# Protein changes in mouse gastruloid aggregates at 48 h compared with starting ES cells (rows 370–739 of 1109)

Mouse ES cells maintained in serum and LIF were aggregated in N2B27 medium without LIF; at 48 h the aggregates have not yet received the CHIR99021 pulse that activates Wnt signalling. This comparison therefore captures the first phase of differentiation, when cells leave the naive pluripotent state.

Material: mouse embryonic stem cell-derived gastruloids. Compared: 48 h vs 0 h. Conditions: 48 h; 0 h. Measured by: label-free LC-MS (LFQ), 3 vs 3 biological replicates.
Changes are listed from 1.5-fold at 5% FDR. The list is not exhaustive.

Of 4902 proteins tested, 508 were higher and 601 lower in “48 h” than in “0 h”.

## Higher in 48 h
E2f4 [Q8R0K9]: 2.3x, q=7e-05; Mrfap1 [Q9CQL7]: 2.3x, q=6e-05; Limd2 [Q8BGB5]: 2.2x, q=0.0009; Nxn [P97346]: 2.2x, q=4e-05; Kif1a [P33173]: 2.2x, q=8e-05; Blvrb [Q923D2]: 2.2x, q=7e-06; Gpx4 [O70325]: 2.2x, q=0.0003; Trp53i11 [Q4QQM4]: 2.2x, q=0.002; Lsr [Q99KG5]: 2.2x, q=0.0002; Txndc9 [Q9CQ79]: 2.2x, q=0.0002; Dnaja1 [P63037]: 2.2x, q=1e-05; Prdx6 [O08709]: 2.2x, q=9e-07; Gm45808 [A0A1B0GSH8]: 2.2x, q=0.0009; Tlk1 [Q8C0V0]: 2.2x, q=0.0002; Inpp5d [Q9ES52]: 2.2x, q=0.0004; Gls [D3Z7P3]: 2.2x, q=0.0002; Ifitm3 [Q9CQW9]: 2.2x, q=7e-05; Ptrhd1 [D3Z4S3]: 2.1x, q=0.0002; Podxl [Q9R0M4]: 2.1x, q=0.0002.
Arpc3 [Q9JM76]: 2.1x, q=0.0007; Nt5c2 [Q3V1L4]: 2.1x, q=0.0006; Ptk7 [Q8BKG3]: 2.1x, q=4e-06; H1-6 [Q07133]: 2.1x, q=0.0005; Bbc3 [Q99ML1]: 2.1x, q=0.007; Znf326 [O88291]: 2.1x, q=0.0001; Selenof [Q9ERR7]: 2.1x, q=0.0008; Morf4l2 [Q9R0Q4]: 2.1x, q=3e-05; Dcakd [Q8BHC4]: 2.1x, q=7e-06; Pmm2 [Q9Z2M7]: 2.1x, q=0.0006; Gca [Q8VC88]: 2.1x, q=0.0004; Crip2 [Q9DCT8]: 2.1x, q=3e-05; Etv6 [P97360]: 2.1x, q=0.0003; Tfdp1 [Q08639]: 2.1x, q=0.0002; Jmjd6 [Q9ERI5]: 2.1x, q=2e-05; Pgrmc1 [O55022]: 2x, q=2e-05; Morf4l1 [P60762]: 2x, q=1e-05; Cdc20 [Q9JJ66]: 2x, q=0.0002; Cdc34 [Q8CFI2]: 2x, q=2e-05.
G2e3 [Q5RJY2]: 2x, q=0.02; Zyx [Q62523]: 2x, q=0.0002; Custos [Q3UY34]: 2x, q=0.004; Ap3s1 [Q9DCR2]: 2x, q=0.0007; Dgcr8 [Q9EQM6]: 2x, q=0.003; Nherf1 [P70441]: 2x, q=4e-06; Ahsa2 [Q8N9S3]: 2x, q=0.0001; Npc1 [O35604]: 2x, q=0.005; Jpt2 [Q6PGH2]: 2x, q=6e-05; Rhpn2 [Q8BWR8]: 2x, q=0.0003; Hnrnpdl [D3YTQ3]: 2x, q=8e-05; Pml [Q60953]: 2x, q=7e-06; Gclc [P97494]: 2x, q=7e-05; Lef1 [P27782]: 2x, q=0.002; Bst2 [Q8R2Q8]: 2x, q=0.003; Slc12a2 [P55012]: 2x, q=0.0005; Myl1/Myl3 [P05977]: 2x, q=0.002; Ppp4r3b [Q922R5]: 1.9x, q=0.0002; Col18a1 [P39061]: 1.9x, q=3e-05.
Gnai3 [Q9DC51]: 1.9x, q=0.0004; Maz [P56671]: 1.9x, q=0.0004; Dnajb12 [Q9QYI4]: 1.9x, q=0.0004; Pir [Q9D711]: 1.9x, q=4e-05; Gnl2 [Q99LH1]: 1.9x, q=6e-05; Lsm14b [Q8CGC4]: 1.9x, q=0.0002; Hgh1 [Q8C3I8]: 1.9x, q=0.001; Map2k2 [Q63932]: 1.9x, q=0.0001; Pphln1 [Q8K2H1]: 1.9x, q=9e-05; Mvb12a [Q78HU3]: 1.9x, q=0.002; Ncdn [Q9Z0E0]: 1.9x, q=0.0001; Jpt1 [P97825]: 1.9x, q=0.0001; Coprs [Q9CQ13]: 1.9x, q=0.0004; Mpp1 [P70290]: 1.9x, q=7e-05; Arln [Q99M08]: 1.9x, q=0.001; Endog [O08600]: 1.9x, q=0.003; Ptp4a2 [O70274]: 1.9x, q=0.0005; Arfgap2 [Q99K28]: 1.9x, q=0.0003; Ogfr [Q99PG2]: 1.9x, q=0.0001.
Elmo1 [Q8BPU7]: 1.9x, q=0.001; Nudt9 [Q8BVU5]: 1.9x, q=8e-05; Ldlr [P35951]: 1.9x, q=0.0002; Ccdc6 [D3YZP9]: 1.9x, q=9e-05; Swi5 [Q8K3D3]: 1.9x, q=0.001; Mmgt1 [Q8K273]: 1.9x, q=0.007; Rangap1 [P46061]: 1.9x, q=7e-06; Ugdh [O70475]: 1.9x, q=2e-05; Coa3 [Q9D2R6]: 1.9x, q=0.0001; Ipo8 [Q7TMY7]: 1.9x, q=0.0001; Msh3 [E9QPY6]: 1.9x, q=0.001; Chka [O54804]: 1.9x, q=0.01; Carhsp1 [Q9CR86]: 1.9x, q=0.001; Scamp2 [Q9ERN0]: 1.8x, q=0.002; D8Ertd738e [Q8R1F0]: 1.8x, q=0.01; Sec24d [Q6NXL1]: 1.8x, q=0.001; Eef1akmt4-Ece2 [P0DPD9]: 1.8x, q=0.004; Tax1bp1 [Q3UKC1]: 1.8x, q=0.0006; Chchd2 [Q9D1L0]: 1.8x, q=7e-05.
Dcaf4 [Q99LF7]: 1.8x, q=0.001; DSCC1 [Q14AI0]: 1.8x, q=0.0004; Abcb1b/Abcb1a [P06795]: 1.8x, q=0.004; Dhdh [Q9DBB8]: 1.8x, q=0.002; Sdad1 [Q80UZ2]: 1.8x, q=6e-05; Sfr1 [Q8BP27]: 1.8x, q=0.0001; Dnajb6 [O54946]: 1.8x, q=5e-05; Sco2 [Q8VCL2]: 1.8x, q=0.002; Pcbp4 [P57724]: 1.8x, q=0.001; Tmem43 [Q9DBS1]: 1.8x, q=0.0006; UPF0449 protein C19orf25 homolog (Q9D7E4): 1.8x, q=0.008; Mvk [Q9R008]: 1.8x, q=0.002; Iqgap1 [Q9JKF1]: 1.8x, q=8e-06; Aamp [Q8K2C1]: 1.8x, q=0.0001; Gk [Q64516]: 1.8x, q=0.0002; Arhgap35 [Q91YM2]: 1.8x, q=0.0007; Sqstm1 [Q64337]: 1.8x, q=0.0001; Tbcel [Q8C5W3]: 1.8x, q=0.006; Fbxo21 [Q8VDH1]: 1.8x, q=0.0003.
Hmgb3 [O54879]: 1.8x, q=0.004; Mtr [A6H5Y3]: 1.8x, q=0.0002; Prmt3 [Q922H1]: 1.8x, q=0.0002; Commd7 [Q8BG94]: 1.8x, q=0.008; Pgrmc2 [Q80UU9]: 1.8x, q=9e-05; Aebp2 [Q9Z248]: 1.8x, q=0.001; Septin6 [Q9R1T4]: 1.8x, q=0.0003; Adk [P55264]: 1.8x, q=5e-05; Caprin1 [Q60865]: 1.8x, q=7e-06; Txndc15 [Q6P6J9]: 1.8x, q=0.0008; Nap1l1 [P28656]: 1.7x, q=2e-05; Cks2 [P56390]: 1.7x, q=0.002; Prdx4 [O08807]: 1.7x, q=8e-05; Sdf2 [Q9DCT5]: 1.7x, q=0.01; Shc1 [P98083]: 1.7x, q=0.0005; Rab1b [Q9D1G1]: 1.7x, q=0.0003; Wwp2 [Q9DBH0]: 1.7x, q=0.001; Zscan10 [Q3URR7]: 1.7x, q=0.0007; Fis1 [Q9CQ92]: 1.7x, q=0.0001.
Epcam [Q99JW5]: 1.7x, q=0.03; Elp6 [Q8BK75]: 1.7x, q=0.002; Pfkm [P47857]: 1.7x, q=6e-05; Sec11c [Q9D8V7]: 1.7x, q=0.04; Pex13 [Q9D0K1]: 1.7x, q=0.001; Dnajc9 [Q91WN1]: 1.7x, q=5e-05; Sigmar1 [O55242]: 1.7x, q=0.0003; Nt5dc2 [Q91X76]: 1.7x, q=0.0002; F11r [O88792]: 1.7x, q=0.02; Asf1a [Q9CQE6]: 1.7x, q=0.001; Rragc [Q99K70]: 1.7x, q=0.0006; Ube2g1 [P62254]: 1.7x, q=0.001; Kgd4 [Q9CQX8]: 1.7x, q=0.0009; Nop53 [Q8BK35]: 1.7x, q=8e-05; Cyb5b [Q9CQX2]: 1.7x, q=0.001; Aven [Q9D9K3]: 1.7x, q=0.04; Msn [P26041]: 1.7x, q=9e-05; Ankmy2 [Q3TPE9]: 1.7x, q=0.02; Utf1 [Q6J1H4]: 1.7x, q=2e-05.
Akr1b10 [Q8BIV6]: 1.7x, q=0.001; Med22 [Q62276]: 1.7x, q=0.008; Fxn [O35943]: 1.7x, q=0.004; Cnpy4 [Q8BQ47]: 1.7x, q=0.004; Elp5 [Q99L85]: 1.7x, q=0.0008; Cdk4 [P30285]: 1.7x, q=0.0004; Ociad1 [Q9CRD0]: 1.7x, q=0.0003; Slc16a3 [P57787]: 1.7x, q=0.003; Kif21a [Q9QXL2]: 1.7x, q=0.04; Slu7 [Q8BHJ9]: 1.7x, q=0.002; Casp3 [P70677]: 1.7x, q=0.002; Stx3 [Q64704]: 1.7x, q=0.003; Sephs2 [P97364]: 1.7x, q=0.006; Etnk1 [Q9D4V0]: 1.7x, q=0.002; Ptrh2 [Q8R2Y8]: 1.7x, q=4e-05.

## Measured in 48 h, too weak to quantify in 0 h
Cbll1 [Q9JIY2]: 3/3 replicates; Gli3 [Q61602]: 3/3 replicates; Auts2 [A0A087WPF7]: 3/3 replicates; Sox3/Sox21/Sox1 [P53784]: 3/3 replicates; Gap43 [P06837]: 3/3 replicates.

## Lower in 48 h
Smtnl2 [Q8CI12]: 2.6x, q=6e-05; Eri3 [Q8C460]: 2.5x, q=0.0004; Sox2 [P48432]: 2.5x, q=8e-06; Fbxo2 [Q80UW2]: 2.5x, q=0.0002; Lactb2 [Q99KR3]: 2.5x, q=2e-06; Tuba3a [P05214]: 2.5x, q=6e-06; Knop1 [Q9Z2Q2]: 2.5x, q=0.0002; Slc29a1 [Q9JIM1]: 2.5x, q=6e-05; Usp48 [Q3V0C5]: 2.5x, q=3e-06; Naprt [Q8CC86]: 2.4x, q=9e-05.
Znf106 [O88466]: 2.4x, q=0.0006; Arvcf [P98203]: 2.4x, q=0.0001; Clk3 [O35492]: 2.4x, q=0.0006; Mtrr [Q8C1A3]: 2.4x, q=0.0001; Prpf38b [Q80SY5]: 2.4x, q=0.0004; Hexa [P29416]: 2.4x, q=8e-05; Aldh18a1 [Q9Z110]: 2.4x, q=1e-06; Ada [P03958]: 2.4x, q=4e-05; Pfkp [Q9WUA3]: 2.3x, q=1e-06; Lama5 [Q61001]: 2.3x, q=0.005.
Eif4a2 [P10630]: 2.3x, q=2e-05; Gaa [P70699]: 2.3x, q=9e-06; Rab5b [P61021]: 2.3x, q=6e-05; Anxa2 [P07356]: 2.3x, q=0.003; Pyst3 [Q8K1S9]: 2.3x, q=2e-05; Tdh [Q8K3F7]: 2.3x, q=8e-07; Pycr1 [Q922W5]: 2.3x, q=0.0006; Psph [Q99LS3]: 2.3x, q=8e-06; Tubb2b [Q9CWF2]: 2.3x, q=7e-06; Aldoc [P05063]: 2.3x, q=7e-06.
Man2c1 [Q91W89]: 2.3x, q=0.0008; Fyttd1 [Q91Z49]: 2.3x, q=0.001; H1-3 [P43277]: 2.3x, q=2e-05; Hk1 [P17710]: 2.3x, q=4e-06; Mfge8 [P21956]: 2.3x, q=4e-05; Decr1 [Q9CQ62]: 2.3x, q=0.003; Bin2 [D3Z6Q9]: 2.3x, q=8e-05; Anxa3 [O35639]: 2.3x, q=0.001; Slc25a20 [Q9Z2Z6]: 2.3x, q=0.0001; Mov10 [P23249]: 2.2x, q=8e-06.
Rcn3 [Q8BH97]: 2.2x, q=0.0003; Cbr4 [Q91VT4]: 2.2x, q=0.0006; Echdc2 [Q3TLP5]: 2.2x, q=0.0008; Sil1 [Q9EPK6]: 2.2x, q=0.0005; Cep55 [Q8BT07]: 2.2x, q=4e-05; Erlin1 [Q91X78]: 2.2x, q=0.001; Praf2 [Q9JIG8]: 2.2x, q=0.002; Myo1c [Q9WTI7]: 2.2x, q=2e-05; Acaa2 [Q8BWT1]: 2.2x, q=0.0002; Grn [Q544Y8]: 2.2x, q=0.004.
Rex2 [Q6NWW4]: 2.2x, q=0.001; Rpl29 [P47915]: 2.2x, q=0.0001; Shmt2 [Q9CZN7]: 2.2x, q=2e-06; Glb1 [P23780]: 2.1x, q=0.0003; Hibadh [Q99L13]: 2.1x, q=4e-05; Llph [Q9D945]: 2.1x, q=0.0006; Phf11 [A6H5X4]: 2.1x, q=0.002; Brd1 [G5E8P1]: 2.1x, q=9e-05; Flot2 [Q60634]: 2.1x, q=5e-05; Stat3 [P42227]: 2.1x, q=3e-05.
Triml2 [B2M0R4]: 2.1x, q=0.0001; Crabp1 [P62965]: 2.1x, q=1e-05; Ears2 [Q9CXJ1]: 2.1x, q=0.0001; Mreg [Q6NVG5]: 2.1x, q=0.0001; Cpne1 [Q8C166]: 2.1x, q=0.0002; Cryz [P47199]: 2.1x, q=5e-05; Ass1 [P16460]: 2.1x, q=8e-06; Ero1a [Q8R180]: 2.1x, q=1e-05; Bdh1 [Q80XN0]: 2.1x, q=8e-05; Galnt2 [Q6PB93]: 2.1x, q=0.0004.
Tcf20 [Q9EPQ8]: 2.1x, q=0.002; C2cd5 [Q7TPS5]: 2.1x, q=0.001; Smyd3 [Q9CWR2]: 2.1x, q=0.0001; Cpne3 [Q8BT60]: 2.1x, q=7e-05; Recql5 [Q8VID5]: 2x, q=0.001; Gm17067 [E9Q6S4]: 2x, q=0.002; Tagln2 [Q9WVA4]: 2x, q=4e-06; Plec [Q9QXS1]: 2x, q=8e-06; Dhrs1 [Q99L04]: 2x, q=0.0004; Slc12a7 [Q9WVL3]: 2x, q=4e-05.
Slc4a7 [Q8BTY2]: 2x, q=0.0002; Arglu1 [Q3UL36]: 2x, q=0.001; Hmmr [Q00547]: 2x, q=4e-05; Mcat [Q8R3F5]: 2x, q=0.001; Eefsec [Q9JHW4]: 2x, q=0.0002; Tars2 [Q3UQ84]: 2x, q=6e-05; Aars2 [Q14CH7]: 2x, q=0.003; Aars1 [Q8BGQ7]: 2x, q=1e-05; AU018091 [Q66JW0]: 2x, q=0.001; Pycard [Q9EPB4]: 2x, q=0.0001.
Ezh2 [Q61188]: 2x, q=0.0001; Ephx1 [Q9D379]: 2x, q=0.0004; Prmt7 [Q922X9]: 2x, q=2e-05; Igf2r [Q07113]: 2x, q=2e-05; Acat1 [Q8QZT1]: 2x, q=5e-05; H1-5 [P43276]: 2x, q=8e-06; Cth [Q8VCN5]: 2x, q=4e-05; Sars1 [P26638]: 2x, q=9e-06; Eif5b [Q05D44]: 2x, q=0.0001; Shfl [Q8CAK3]: 2x, q=0.002.
Snx6 [Q6P8X1]: 2x, q=7e-05; Qki [Q9QYS9]: 2x, q=9e-05; Nipsnap2 [O55126]: 2x, q=0.001; Ddx50 [Q99MJ9]: 2x, q=0.0002; Naxe [Q8K4Z3]: 2x, q=9e-05; Sec14l1 [A8Y5H7]: 2x, q=0.002; Cotl1 [Q9CQI6]: 2x, q=0.001; Yars1 [Q91WQ3]: 1.9x, q=8e-06; Got1 [P05201]: 1.9x, q=5e-06; Acot13 [Q9CQR4]: 1.9x, q=0.0002.
Nr0b1 [Q61066]: 1.9x, q=0.001; Plcb3 [P51432]: 1.9x, q=6e-05; Nagk [Q9QZ08]: 1.9x, q=0.001; Nfatc2ip [O09130]: 1.9x, q=7e-05; Mdc1 [Q5PSV9]: 1.9x, q=4e-05; Hdhd5 [Q91WM2]: 1.9x, q=0.0003; Acad10 [Q8K370]: 1.9x, q=0.001; Clasrp [Q8CFC7]: 1.9x, q=0.003; Clic1 [Q9Z1Q5]: 1.9x, q=7e-05; As3mt [Q91WU5]: 1.9x, q=0.0002.
Plod2 [Q9R0B9]: 1.9x, q=0.0002; Scpep1 [Q920A5]: 1.9x, q=0.003; Tmem263 [Q9DAM7]: 1.9x, q=0.03; Zfp980 [Q4VA13]: 1.9x, q=0.01; Baz2a [Q91YE5]: 1.9x, q=0.0002; Pdcd4 [Q61823]: 1.9x, q=0.0002; Hsd17b14 [E9Q3D4]: 1.9x, q=0.002; Srek1 [Q8BZX4]: 1.9x, q=0.0003; Gm14295 [A2BG91]: 1.9x, q=0.0003; Pla2g15 [Q8VEB4]: 1.9x, q=0.0004.
Prpf38a [Q4FK66]: 1.9x, q=0.003; Csrp1 [P97315]: 1.9x, q=5e-05; Lefty1/Lefty2 [Q64280]: 1.9x, q=0.002; Actn1 [Q7TPR4]: 1.9x, q=1e-05; Lap3 [Q9CPY7]: 1.9x, q=4e-06; Acads [Q07417]: 1.9x, q=2e-05; Nova2 [A0A1W2P872]: 1.9x, q=0.001; Zfp57 [Q8C6P8]: 1.9x, q=0.0007; Xpnpep1 [Q6P1B1]: 1.9x, q=6e-06; Galk1 [Q9R0N0]: 1.9x, q=6e-06.
Krt8 [P11679]: 1.9x, q=8e-05; Eml2 [Q7TNG5]: 1.9x, q=0.0002; Camk2b [P28652]: 1.9x, q=0.0008; Coq6 [Q8R1S0]: 1.9x, q=0.003; Msmo1 [Q9CRA4]: 1.9x, q=3e-05; Fdxr [Q61578]: 1.9x, q=0.0002; Pdcl [Q9DBX2]: 1.9x, q=9e-05; Ndrg2 [Q9QYG0]: 1.9x, q=0.003; Tbc1d10b [Q8BHL3]: 1.8x, q=0.001; Coq9 [Q8K1Z0]: 1.8x, q=0.0009.
Nucks1 [Q80XU3]: 1.8x, q=0.0008; Nid2 [O88322]: 1.8x, q=0.0002; Sdhb [Q9CQA3]: 1.8x, q=9e-06; Psat1 [Q99K85]: 1.8x, q=1e-05; Hibch [Q8QZS1]: 1.8x, q=0.0003; Decr2 [Q9WV68]: 1.8x, q=0.0004; Chmp2a [Q9DB34]: 1.8x, q=0.03; Cars1 [Q9ER72]: 1.8x, q=2e-05; Nubpl [Q9CWD8]: 1.8x, q=0.01; Hexb [P20060]: 1.8x, q=2e-05.
Wdr11 [Q8K1X1]: 1.8x, q=0.0003; Tkfc [Q8VC30]: 1.8x, q=0.0006; Hspb1 [P14602]: 1.8x, q=0.0001; Tcof1 [O08784]: 1.8x, q=1e-05; Slk [O54988]: 1.8x, q=0.0009; Ftl1 [P29391]: 1.8x, q=2e-05; Rnps1 [Q99M28]: 1.8x, q=0.0001.

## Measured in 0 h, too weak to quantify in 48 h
Jam2 [Q9JI59]: 3/3 replicates; Ephb3 [P54754]: 3/3 replicates; Npepl1 [Q6NSR8]: 3/3 replicates; M1ap [Q9Z0E1]: 3/3 replicates; Cdk6 [Q64261]: 3/3 replicates; Spry4 [Q9WTP2]: 3/3 replicates; Plin2 [P43883]: 3/3 replicates; Sap30l [Q5SQF8]: 3/3 replicates; Efr3a [Q8BG67]: 3/3 replicates; Sap25 [Q1EHW4]: 3/3 replicates; Gm9 [Q3UKW5]: 3/3 replicates; Tbc1d9b [Q5SVR0]: 3/3 replicates; Eea1 [Q8BL66]: 3/3 replicates; Prdm10 [Q3UTQ7]: 3/3 replicates; Bcap29 [Q61334]: 3/3 replicates; Mtm1 [Q9Z2C5]: 3/3 replicates; Gspt2 [Q149F3]: 3/3 replicates; Homer3 [Q99JP6]: 3/3 replicates; Arhgap19 [Q8BRH3]: 3/3 replicates; Tet2 [Q4JK59]: 3/3 replicates.
Abhd16a [Q9Z1Q2]: 3/3 replicates; H2rsp [Q8K403]: 3/3 replicates; Afap1 [Q80YS6]: 3/3 replicates; UPF0461 protein C5orf24 homolog (Q80X32): 3/3 replicates; Slc67a1 [Q78KK3]: 3/3 replicates; Agfg2 [Q80WC7]: 3/3 replicates; Zfp36l1 [P23950]: 3/3 replicates; Nkapd1 [D3YWF5]: 3/3 replicates; Lamb2 [Q61292]: 3/3 replicates; Zfyve19 [Q9DAZ9]: 3/3 replicates; Ooep [Q9CWE6]: 3/3 replicates.